Title: AAA+ ATPase domain-containing protein (EGM_18174), Macaca fascicularis

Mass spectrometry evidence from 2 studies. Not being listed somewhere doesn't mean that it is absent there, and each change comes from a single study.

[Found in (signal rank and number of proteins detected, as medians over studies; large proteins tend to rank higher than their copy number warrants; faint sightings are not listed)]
- spinal cord | rank 1800 of 5200 (1 study)
- cerebral cortex | rank 2000 of 5300 (1 study)
- liver | rank 2900 of 4300 (1 study)